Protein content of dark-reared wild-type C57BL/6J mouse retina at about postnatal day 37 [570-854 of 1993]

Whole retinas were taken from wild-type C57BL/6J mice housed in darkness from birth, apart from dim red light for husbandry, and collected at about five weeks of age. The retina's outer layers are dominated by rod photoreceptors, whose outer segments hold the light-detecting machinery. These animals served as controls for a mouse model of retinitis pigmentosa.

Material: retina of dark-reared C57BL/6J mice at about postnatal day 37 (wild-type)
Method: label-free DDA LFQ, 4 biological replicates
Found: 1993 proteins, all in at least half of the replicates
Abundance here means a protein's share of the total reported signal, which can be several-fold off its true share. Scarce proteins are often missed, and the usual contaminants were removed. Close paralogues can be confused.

Apoptosis inhibitor 5 (Api5): 0.022%; Protein phosphatase 1 regulatory subunit 7 (Ppp1r7): 0.022%; Probable ATP-dependent RNA helicase DDX17 (Ddx17): 0.022%; Interphotoreceptor matrix proteoglycan 1 (Impg1): 0.022%; Cytosolic non-specific dipeptidase (Cndp2): 0.022%; Ras GTPase-activating protein-binding protein 2 (G3bp2): 0.022%; Acyl-protein thioesterase 2 (Lypla2): 0.022%; Hydroxyacylglutathione hydrolase, mitochondrial (Hagh): 0.022%; Heterogeneous nuclear ribonucleoprotein D-like (Hnrnpdl): 0.022%; Large ribosomal subunit protein P2 (Rplp2): 0.022%; Mitogen-activated protein kinase 1 (Mapk1): 0.022%; NADH dehydrogenase [ubiquinone] 1 alpha subcomplex subunit 6 (Ndufa6): 0.022%; Phytanoyl-CoA hydroxylase-interacting protein-like (Phyhipl): 0.022%; Apoptosis-inducing factor 1, mitochondrial (Aifm1): 0.022%; Septin-6 (Septin6): 0.022%; Visinin-like protein 1 (Vsnl1): 0.022%.
RNA-binding protein 14 (Rbm14): 0.022%; RNA-splicing ligase RtcB homolog (Rtcb): 0.022%; Band 4.1-like protein 3 (Epb41l3): 0.022%; NADH dehydrogenase [ubiquinone] iron-sulfur protein 7, mitochondrial (Ndufs7): 0.022%; RNA-binding protein Musashi homolog 2 (Msi2): 0.021%; Proteasome subunit beta type-5 (Psmb5): 0.021%; Ras-related protein Rab-1B (Rab1b): 0.021%; Aspartyl aminopeptidase (Dnpep): 0.021%; Small ribosomal subunit protein uS9 (Rps16): 0.021%; Membrane-associated progesterone receptor component 1 (Pgrmc1): 0.021%; Argininosuccinate synthase (Ass1): 0.021%; Sideroflexin-3 (Sfxn3): 0.021%; ADP-ribosylation factor 4 (Arf4): 0.021%, detected in 3 of 4; NADH dehydrogenase [ubiquinone] 1 alpha subcomplex subunit 8 (Ndufa8): 0.021%; Small ribosomal subunit protein eS1 (Rps3a): 0.021%; Neuronal membrane glycoprotein M6-b (Gpm6b): 0.021%.
Eukaryotic translation initiation factor 4H (Eif4h): 0.021%; 26S proteasome non-ATPase regulatory subunit 2 (Psmd2): 0.021%; NADH dehydrogenase [ubiquinone] 1 beta subcomplex subunit 10 (Ndufb10): 0.021%; DnaJ homolog subfamily A member 2 (Dnaja2): 0.021%; Interphotoreceptor matrix proteoglycan 2 (Impg2): 0.021%; Protein mago nashi homolog (Magoh/Magohb): 0.021%; DAZ-associated protein 1 (Dazap1): 0.021%; Adenylyl cyclase-associated protein 1 (Cap1): 0.021%; Alanine--tRNA ligase, cytoplasmic (Aars1): 0.021%; Thioredoxin-related transmembrane protein 1 (Tmx1): 0.021%; SUMO-activating enzyme subunit 1 (Sae1): 0.021%; Dynactin subunit 2 (Dctn2): 0.021%; Adenylosuccinate lyase (Adsl): 0.021%; 1,4-alpha-glucan-branching enzyme (Gbe1): 0.021%; Adenylate kinase isoenzyme 1 (Ak1): 0.02%; Puromycin-sensitive aminopeptidase (Npepps): 0.02%.
Thyroid hormone receptor-associated protein 3 (Thrap3): 0.02%; Alpha-actinin-4 (Actn4): 0.02%; Calbindin (Calb1): 0.02%; ATP-dependent RNA helicase DDX3X (Ddx3x/D1Pas1): 0.02%; Aspartate--tRNA ligase, cytoplasmic (Dars1): 0.02%; Transmembrane emp24 domain-containing protein 10 (Tmed10): 0.02%; Methyl-CpG-binding protein 2 (Mecp2): 0.02%; C-terminal-binding protein 1 (Ctbp1): 0.02%; Ras-related protein Rab-10 (Rab10): 0.02%; Very-long-chain 3-oxoacyl-CoA reductase (Hsd17b12): 0.02%; Proteasome subunit beta type-2 (Psmb2): 0.02%; 4-aminobutyrate aminotransferase, mitochondrial (Abat): 0.02%; Scaffold attachment factor B1 (Safb): 0.02%; Retinal guanylyl cyclase 1 (Gucy2e): 0.02%; Ornithine aminotransferase, mitochondrial (Oat): 0.02%; Sodium-coupled neutral amino acid transporter 3 (Slc38a3): 0.02%.
Isocitrate dehydrogenase [NAD] subunit gamma 1, mitochondrial (Idh3g): 0.02%; NADH dehydrogenase [ubiquinone] 1 beta subcomplex subunit 4 (Ndufb4): 0.02%; Cone-rod homeobox protein (Crx): 0.02%; Far upstream element-binding protein 1 (Fubp1): 0.02%; Ribonuclease inhibitor (Rnh1): 0.02%; Splicing factor U2AF 65 kDa subunit (U2af2): 0.02%; Large ribosomal subunit protein uL18 (Rpl5): 0.02%; Fumarate hydratase, mitochondrial (Fh): 0.02%; Interleukin enhancer-binding factor 3 (Ilf3): 0.019%; Aquaporin-1 (Aqp1): 0.019%; Glyoxylate reductase/hydroxypyruvate reductase (Grhpr): 0.019%; Methylglutaconyl-CoA hydratase, mitochondrial (Auh): 0.019%; Cytoplasmic dynein 1 intermediate chain 2 (Dync1i2): 0.019%; NEDD8-conjugating enzyme Ubc12 (Ube2m): 0.019%; Methanethiol oxidase (Selenbp1/Selenbp2): 0.019%; V-type proton ATPase subunit G 2 (Atp6v1g2): 0.019%.
Eukaryotic translation initiation factor 2 subunit 1 (Eif2s1): 0.019%; Protein FAM162A (Fam162a): 0.019%; Apolipoprotein A-I (Apoa1): 0.019%; Interleukin enhancer-binding factor 2 (Ilf2): 0.019%; Transcription elongation factor A protein 1 (Tcea1): 0.019%; NADH dehydrogenase [ubiquinone] iron-sulfur protein 5 (Ndufs5): 0.019%; Splicing factor 3B subunit 2 (Sf3b2): 0.019%; Paraspeckle component 1 (Pspc1): 0.019%; Lon protease homolog, mitochondrial (Lonp1): 0.019%; Alpha-internexin (Ina): 0.019%; Alpha-soluble NSF attachment protein (Napa): 0.019%; Ankyrin-2 (Ank2): 0.019%; Alpha-1-antitrypsin 1-1 (Serpina1a/Serpina1c): 0.019%; RNA-binding protein Musashi homolog 1 (Msi1): 0.019%; Charged multivesicular body protein 4b (Chmp4b): 0.019%; NADH dehydrogenase [ubiquinone] 1 alpha subcomplex subunit 2 (Ndufa2): 0.019%.
Importin subunit beta-1 (Kpnb1): 0.019%; Sideroflexin-5 (Sfxn5): 0.019%; Phospholipid transfer protein C2CD2L (C2cd2l): 0.019%; U6 snRNA-associated Sm-like protein LSm3 (Lsm3): 0.019%; NADH dehydrogenase [ubiquinone] 1 beta subcomplex subunit 5, mitochondrial (Ndufb5): 0.019%, detected in 3 of 4; Phosphoserine phosphatase (Psph): 0.019%, detected in 3 of 4; Cytosolic acyl coenzyme A thioester hydrolase (Acot7): 0.019%; Glutamine amidotransferase-like class 1 domain-containing protein 3, mitochondrial (Gatd3): 0.019%; Nuclear migration protein nudC (Nudc): 0.018%; Enoyl-CoA hydratase, mitochondrial (Echs1): 0.018%; Coronin-1C (Coro1c): 0.018%; NADP-dependent malic enzyme (Me1): 0.018%; 116 kDa U5 small nuclear ribonucleoprotein component (Eftud2): 0.018%; GTPase KRas (Kras): 0.018%; Long-chain-fatty-acid--CoA ligase 6 (Acsl6): 0.018%; Peroxiredoxin-like 2A (Prxl2a): 0.018%.
Myosin-10 (Myh10): 0.018%; Electron transfer flavoprotein subunit beta (Etfb): 0.018%; V-type proton ATPase subunit D (Atp6v1d): 0.018%; Thymosin beta-10 (Tmsb10): 0.018%, detected in 3 of 4; Serine/threonine-protein kinase PAK 2 (Pak2): 0.018%; Ras-related protein Ral-A (Rala/Ralb): 0.018%; DNA damage-binding protein 1 (Ddb1): 0.018%; Glucose-6-phosphate 1-dehydrogenase X (G6pdx): 0.018%; 14 kDa phosphohistidine phosphatase (Phpt1): 0.018%; RNA-binding protein 39 (Rbm39): 0.018%; V-type proton ATPase subunit F (Atp6v1f): 0.018%; Proteasome subunit beta type-1 (Psmb1): 0.018%; Large ribosomal subunit protein eL22 (Rpl22): 0.018%; CB1 cannabinoid receptor-interacting protein 1 (Cnrip1): 0.018%, detected in 3 of 4; Cleavage and polyadenylation specificity factor subunit 5 (Nudt21): 0.018%; U1 small nuclear ribonucleoprotein 70 kDa (Snrnp70): 0.018%.
Splicing factor U2AF 35 kDa subunit (U2af1): 0.018%; Splicing factor 1 (Sf1): 0.018%; Host cell factor 1 (Hcfc1): 0.018%; Heterogeneous nuclear ribonucleoprotein H2 (Hnrnph2): 0.018%; ATP-dependent RNA helicase DHX15 (Dhx15): 0.018%; Adenylyltransferase and sulfurtransferase MOCS3 (Mocs3): 0.018%, detected in 3 of 4; Serine--tRNA ligase, cytoplasmic (Sars1): 0.017%; m7GpppX diphosphatase (Dcps): 0.017%; Transgelin-3 (Tagln3): 0.017%; NADH dehydrogenase [ubiquinone] 1 beta subcomplex subunit 8, mitochondrial (Ndufb8): 0.017%; Protein NDRG3 (Ndrg3): 0.017%; D-beta-hydroxybutyrate dehydrogenase, mitochondrial (Bdh1): 0.017%; Transformer-2 protein homolog beta (Tra2b): 0.017%; Phenylalanine--tRNA ligase alpha subunit (Farsa): 0.017%; Kinesin-1 heavy chain (Kif5b): 0.017%; Rap1 GTPase-GDP dissociation stimulator 1 (Rap1gds1): 0.017%.
Large ribosomal subunit protein uL4 (Rpl4): 0.017%; NADH dehydrogenase [ubiquinone] 1 alpha subcomplex subunit 9, mitochondrial (Ndufa9): 0.017%; N-acylneuraminate cytidylyltransferase (Cmas): 0.017%; Ubiquitin thioesterase OTUB1 (Otub1): 0.017%; High mobility group nucleosome-binding domain-containing protein 5 (Hmgn5): 0.017%; Glia maturation factor beta (Gmfb): 0.017%; Gephyrin (Gphn): 0.017%; Guanine nucleotide-binding protein G(i) subunit alpha-2 (Gnai2): 0.017%; Myotrophin (Mtpn): 0.017%; B-cell receptor-associated protein 31 (Bcap31): 0.017%, detected in 3 of 4; U1 small nuclear ribonucleoprotein A (Snrpa): 0.017%, detected in 3 of 4; Peptidyl-prolyl cis-trans isomerase D (Ppid): 0.017%; Threonine--tRNA ligase 1, cytoplasmic (Tars1): 0.017%; Coiled-coil-helix-coiled-coil-helix domain-containing protein 2 (Chchd2): 0.017%, detected in 3 of 4; Glutathione S-transferase theta-1 (Gstt1): 0.017%, detected in 3 of 4; Glycine--tRNA ligase (Gars1): 0.017%.
Elongation factor 1-beta (Eef1b): 0.017%; DNA topoisomerase 2-beta (Top2b): 0.017%; Pyrroline-5-carboxylate reductase 3 (Pycr3): 0.017%; ADP-ribosylation factor-like protein 8A (Arl8a): 0.017%; LBH domain containing 1 (Lbhd1): 0.017%; Dynactin subunit 1 (Dctn1): 0.017%; Lupus La protein homolog (Ssb): 0.016%; Ubiquitin-conjugating enzyme E2 L3 (Ube2l3): 0.016%, detected in 3 of 4; COP9 signalosome complex subunit 4 (Cops4): 0.016%; Small ribosomal subunit protein eS21 (Rps21): 0.016%; Peptidyl-prolyl cis-trans isomerase FKBP3 (Fkbp3): 0.016%, detected in 3 of 4; Exportin-2 (Cse1l): 0.016%; Peptidyl-prolyl cis-trans isomerase B (Ppib): 0.016%; Transmembrane emp24 domain-containing protein 2 (Tmed2): 0.016%, detected in 3 of 4; Acyl-protein thioesterase 1 (Lypla1): 0.016%; Proteasome subunit beta type-3 (Psmb3): 0.016%.
Serine/threonine-protein phosphatase 2A activator (Ptpa): 0.016%; UMP-CMP kinase (Cmpk1): 0.016%; NAD(P)H-hydrate epimerase (Naxe): 0.016%; Elongation factor 1-delta (Eef1d): 0.016%; Dolichyl-diphosphooligosaccharide--protein glycosyltransferase subunit 1 (Rpn1): 0.016%; Cathepsin B (Ctsb): 0.016%; Small ribosomal subunit protein uS13 (Rps18): 0.016%, detected in 3 of 4; Tubby-related protein 1 (Tulp1): 0.016%; Nudt3: 0.016%; RuvB-like 2 (Ruvbl2): 0.016%; Phosphoserine aminotransferase (Psat1): 0.016%; Protein lin-7 homolog C (Lin7c): 0.016%; Coronin-1B (Coro1b): 0.016%; BUB3-interacting and GLEBS motif-containing protein ZNF207 (Znf207): 0.016%; Heat shock 70 kDa protein 12A (Hspa12a): 0.016%; Bifunctional glutamate/proline--tRNA ligase (Eprs1): 0.016%.
Small nuclear ribonucleoprotein F (Snrpf): 0.016%; Splicing factor 3B subunit 3 (Sf3b3): 0.016%; Retinal rod rhodopsin-sensitive cGMP 3',5'-cyclic phosphodiesterase subunit delta (Pde6d): 0.016%; Cell cycle exit and neuronal differentiation protein 1 (Cend1): 0.016%, detected in 3 of 4; Platelet-activating factor acetylhydrolase IB subunit beta (Pafah1b1): 0.016%; Cytochrome b5 type B (Cyb5b): 0.016%; Large ribosomal subunit protein eL30 (Rpl30): 0.016%; Actin-related protein 2/3 complex subunit 1A (Arpc1a): 0.016%; COP9 signalosome complex subunit 3 (Cops3): 0.016%; Odorant-binding protein 1a (Obp1a): 0.015%; Phenylalanine--tRNA ligase beta subunit (Farsb): 0.015%; Calcyclin-binding protein (Cacybp): 0.015%; Secretory carrier-associated membrane protein 1 (Scamp1): 0.015%; NSFL1 cofactor p47 (Nsfl1c): 0.015%; NEDD8-activating enzyme E1 catalytic subunit (Uba3): 0.015%; AP-2 complex subunit sigma (Ap2s1): 0.015%.
COP9 signalosome complex subunit 5 (Cops5): 0.015%; Inorganic pyrophosphatase 2, mitochondrial (Ppa2): 0.015%; 3-ketoacyl-CoA thiolase, mitochondrial (Acaa2): 0.015%; Eukaryotic initiation factor 4A-I (Eif4a1): 0.015%; Bleomycin hydrolase (Blmh): 0.015%; SERPINE1 mRNA-binding protein 1 (Serbp1): 0.015%; Matrix-remodelling associated 7 (Mxra7): 0.015%, detected in 3 of 4; 4-trimethylaminobutyraldehyde dehydrogenase (Aldh9a1): 0.015%; Hsp90 co-chaperone Cdc37 (Cdc37): 0.015%; Adenosine kinase (Adk): 0.015%; Serine/arginine repetitive matrix protein 1 (Srrm1): 0.015%; Protein phosphatase methylesterase 1 (Ppme1): 0.015%; Eukaryotic translation initiation factor 2 subunit 3, X-linked (Eif2s3x/Eif2s3y): 0.015%; Small nuclear ribonucleoprotein E (Snrpe): 0.015%; U2 small nuclear ribonucleoprotein A' (Snrpa1): 0.015%; RuvB-like 1 (Ruvbl1): 0.015%.
Cell division cycle and apoptosis regulator protein 1 (Ccar1): 0.015%; Regulation of nuclear pre-mRNA domain-containing protein 1B (Rprd1b): 0.015%; Ras-related protein Rab-5C (Rab5c): 0.015%; Casein kinase II subunit beta (Csnk2b): 0.015%; Platelet-activating factor acetylhydrolase IB subunit alpha2 (Pafah1b2): 0.015%; Ezrin (Ezr): 0.015%, detected in 3 of 4; Annexin A1 (Anxa1): 0.015%; Inosine-5'-monophosphate dehydrogenase 2 (Impdh2): 0.015%; Cytoplasmic dynein 1 light intermediate chain 1 (Dync1li1): 0.015%; Acidic leucine-rich nuclear phosphoprotein 32 family member B (Anp32b): 0.015%; Paralemmin-1 (Palm): 0.015%; AP2-associated protein kinase 1 (Aak1): 0.015%; Hemopexin (Hpx): 0.015%; Branched-chain-amino-acid aminotransferase, cytosolic (Bcat1): 0.014%; Large ribosomal subunit protein uL1 (Rpl10a): 0.014%; General vesicular transport factor p115 (Uso1): 0.014%.
Glutathione S-transferase omega-1 (Gsto1): 0.014%; Rho GTPase-activating protein 1 (Arhgap1): 0.014%; Bcl-2-associated transcription factor 1 (Bclaf1): 0.014%; 26S proteasome non-ATPase regulatory subunit 4 (Psmd4): 0.014%; Cytoskeleton-associated protein 4 (Ckap4): 0.014%; Aryl-hydrocarbon-interacting protein-like 1 (Aipl1): 0.014%; NADH-cytochrome b5 reductase 3 (Cyb5r3): 0.014%; MICOS complex subunit MIC13 (Micos13): 0.014%; Actin-related protein 2 (Actr2): 0.014%; Dolichyl-diphosphooligosaccharide--protein glycosyltransferase 48 kDa subunit (Ddost): 0.014%; Small ribosomal subunit protein eS8 (Rps8): 0.014%; DnaJ homolog subfamily C member 8 (Dnajc8): 0.014%; 26S proteasome regulatory subunit 8 (Psmc5): 0.014%; NADH dehydrogenase [ubiquinone] iron-sulfur protein 8, mitochondrial (Ndufs8): 0.014%; Septin-11 (Septin11): 0.014%; NAD kinase 2, mitochondrial (Nadk2): 0.014%.
Transcription elongation factor A protein-like 3 (Tceal3): 0.014%, detected in 2 of 4; Ceruloplasmin (Cp): 0.014%; Craniofacial development protein 1 (Cfdp1): 0.014%; Protein disulfide-isomerase A4 (Pdia4): 0.014%; DnaJ homolog subfamily B member 2 (Dnajb2): 0.014%; Splicing factor 3A subunit 1 (Sf3a1): 0.014%; Gamma-adducin (Add3): 0.014%; Serrate RNA effector molecule homolog (Srrt): 0.014%; Heterogeneous nuclear ribonucleoprotein Q (Syncrip): 0.014%; Platelet-activating factor acetylhydrolase IB subunit alpha1 (Pafah1b3): 0.014%; Ubiquitin carboxyl-terminal hydrolase 5 (Usp5): 0.014%; Kinectin (Ktn1): 0.014%; RNA-binding protein 8A (Rbm8a): 0.014%; Septin-4 (Septin4): 0.014%; Obg-like ATPase 1 (Ola1): 0.014%; Polyadenylate-binding protein 2 (Pabpn1): 0.014%.
Leucine-rich repeat-containing protein 59 (Lrrc59): 0.014%; Nucleosome assembly protein 1-like 4 (Nap1l4): 0.014%; Ran-binding protein 3 (Ranbp3): 0.014%; Fas apoptotic inhibitory molecule 1 (Faim): 0.014%; Histone deacetylase 2 (Hdac2): 0.014%; Glucose 1,6-bisphosphate synthase (Pgm2l1): 0.014%; Apoptotic chromatin condensation inducer in the nucleus (Acin1): 0.014%; Small ribosomal subunit protein eS4 (Rps4x): 0.014%; Protein NDRG1 (Ndrg1): 0.014%; Phosphoribosylformylglycinamidine synthase (Pfas): 0.014%; Inositol polyphosphate 1-phosphatase (Inpp1): 0.014%; Isocitrate dehydrogenase [NADP], mitochondrial (Idh2): 0.014%; Nesprin-1 (Syne1): 0.013%, detected in 3 of 4.